# Japanese encephalitis virus infection versus mock in human SK-N-SH neuroblastoma cells

Human SK-N-SH neuroblastoma cells were infected for 48 hours with Japanese encephalitis virus strain RP-9 at a multiplicity of infection of 1 and compared with mock-infected cells. The virus is a neurotropic flavivirus. Cells sense its RNA and respond with type I interferon, which switches on hundreds of antiviral interferon-stimulated genes.

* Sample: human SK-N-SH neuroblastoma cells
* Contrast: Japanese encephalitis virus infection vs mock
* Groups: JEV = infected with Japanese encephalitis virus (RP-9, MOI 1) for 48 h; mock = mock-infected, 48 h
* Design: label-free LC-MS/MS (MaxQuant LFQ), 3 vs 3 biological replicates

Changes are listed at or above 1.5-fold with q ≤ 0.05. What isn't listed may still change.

Of 3141 proteins compared, 12 were higher and 20 lower in “JEV” than in “mock”.

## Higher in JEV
gene,protein,matched species,fold change,q
P32886,Genome polyprotein,Japanese encephalitis virus,3600x,7e-08
IFIT1,Antiviral innate immune response effector IFIT1,Homo sapiens,53x,3e-05
ISG15,Ubiquitin-like protein ISG15,Homo sapiens,10x,0.03
ARSB,Arylsulfatase B,Homo sapiens,8.9x,0.0003
OAS3,2'-5'-oligoadenylate synthase 3,Homo sapiens,7.5x,0.006
STAT1,Signal transducer and activator of transcription 1-alpha/beta,Homo sapiens,4x,0.0002
UBE2L6,Ubiquitin/ISG15-conjugating enzyme E2 L6,Homo sapiens,3x,0.03
EHD4,EH domain-containing protein 4,Homo sapiens,2.4x,0.03
SAMHD1,Deoxynucleoside triphosphate triphosphohydrolase SAMHD1,Homo sapiens,2.1x,0.03
EIF2AK2,"Interferon-induced, double-stranded RNA-activated protein kinase",Homo sapiens,2x,0.03
ZC3HAV1,Zinc finger CCCH-type antiviral protein 1,Homo sapiens,1.7x,0.03

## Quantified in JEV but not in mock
gene,name,replicates detected
IFIT2,Interferon-induced protein with tetratricopeptide repeats 2,3/3

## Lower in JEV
gene,name,fold change,q
COL3A1,Collagen alpha-1(III) chain,6.1x,0.03
COL1A1,Collagen alpha-1(I) chain,5.4x,0.006
COL1A2,Collagen alpha-2(I) chain,5.2x,0.006
CTHRC1,Collagen triple helix repeat-containing protein 1,4.1x,0.02
EDIL3,EGF-like repeat and discoidin I-like domain-containing protein 3,3.8x,0.006
FADS2,Acyl-CoA 6-desaturase,3.4x,0.03
COL18A1,Collagen alpha-1(XVIII) chain,3.2x,0.03
PDCD4,Programmed cell death protein 4,2.8x,0.03
PCOLCE,Procollagen C-endopeptidase enhancer 1,2.6x,0.003
SDCBP,Syntenin-1,2.5x,0.03
HARS2,"Histidine--tRNA ligase, mitochondrial",2.1x,0.03
PBXIP1,Pre-B-cell leukemia transcription factor-interacting protein 1,2.1x,0.03
PLD3,5'-3' exonuclease PLD3,2x,0.02
SCPEP1,Retinoid-inducible serine carboxypeptidase,1.8x,0.04
GLG1,Golgi apparatus protein 1,1.8x,0.03
LRP1,Prolow-density lipoprotein receptor-related protein 1,1.8x,0.02
GNS,N-acetylglucosamine-6-sulfatase,1.7x,0.03
OCIAD1,OCIA domain-containing protein 1,1.7x,0.04

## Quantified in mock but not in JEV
gene name,description,replicates detected
MYADM,Myeloid-associated differentiation marker,3/3
ARL6IP4,ADP-ribosylation factor-like protein 6-interacting protein 4,3/3

The viral genome polyprotein itself tops the increases, since it is essentially not detected in mock cells. The host proteins that rise are largely interferon-stimulated antiviral factors: IFIT1, IFIT2, ISG15, OAS3, STAT1, the ISG15-conjugating enzyme UBE2L6, the dsRNA-activated kinase EIF2AK2 and ZC3HAV1. The proteins that fall include collagens I, III and XVIII together with PCOLCE and CTHRC1, which points to reduced extracellular matrix production.